**Free fatty acids and their oxygenated metabolites in lungs of normoxic male C57BL/6J mice**

Lungs were taken from adult male C57BL/6J mice kept in room air, the controls for a chronic hypoxia (10% oxygen) model of pulmonary hypertension. Free fatty acids and their oxygenated metabolites (hydroxy, epoxy and dihydroxy derivatives of arachidonic acid, EPA and DHA) were extracted and measured by targeted LC-MS/MS. Cytochrome P450 enzymes make fatty acid epoxides, and soluble epoxide hydrolase turns them into less active diols. The study focuses on the ω-3 epoxides 17,18-EpETE and 19,20-EpDPE, which the phospholipase PAF-AH2 releases from membrane phospholipids.

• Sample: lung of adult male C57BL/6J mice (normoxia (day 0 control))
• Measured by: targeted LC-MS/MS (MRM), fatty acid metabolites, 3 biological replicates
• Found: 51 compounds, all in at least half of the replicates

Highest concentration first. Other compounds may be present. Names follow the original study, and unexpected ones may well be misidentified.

| rank | compound |
| --- | --- |
| 1 | Arachidonic acid |
| 2 | DHA |
| 3 | 5-HETE |
| 4 | 15-HETE |
| 5 | EPA |
| 6 | 19-HEPE |
| 7 | 12-HETE |
| 8 | 17,18-DiHETE |
| 9 | 19,20-DiHDPA |
| 10 | 21-HDoHE |
| 11 | 5,6-EET |
| 12 | 13-HDoHE |
| 13 | 9-HETE |
| 14 | 17,18-EpETE |
| 15 | 19-HETE |
| 16 | 22-HDoHE |
| 17 | 14-HDoHE |
| 18 | 8,9-EET |
| 19 | 11-HETE |
| 20 | 19,20-EpDPE |
| 21 | 8-HDoHE |
| 22 | 20-HETE |
| 23 | 12-HEPE |
| 24 | 14,15-EET |
| 25 | 4-HDoHE |
| 26 | 20-HEPE |
| 27 | 17-HDoHE |
| 28 | 8-HEPE |
| 29 | 11,12-EET |
| 30 | 10-HDoHE |
| 31 | 20-HDoHE |
| 32 | 16,17-EpDPE |
| 33 | 8-HETE |
| 34 | 5-HEPE |
| 35 | 18-HEPE |
| 36 | 11-HDoHE |
| 37 | 11-HEPE |
| 38 | 16-HDoHE |
| 39 | 7-HDoHE |
| 40 | 9-HEPE |
| 41 | 15-HEPE |
| 42 | 18-HETE |
| 43 | 8,9-EpETE |
| 44 | 8,9-DHET |
| 45 | 5,6-DHET |
| 46 | 17-HETE |
| 47 | 14,15-DHET |
| 48 | 14,15-EpETE |
| 49 | 16-HETE |
| 50 | 11,12-DHET |
| 51 | 11,12-EpETE |

The unmodified fatty acids arachidonic acid and DHA far outrank every oxygenated product, and EPA is present at a lower level. Among the metabolites, 5-HETE and 15-HETE lead, and 19-HEPE is the most prominent EPA derivative. The ω-3 diols 17,18-DiHETE and 19,20-DiHDPA are higher than their parent epoxides, consistent with active epoxide hydrolysis, though some hydroxy fatty acids can also form during tissue handling and the blood held in lung contributes to the profile.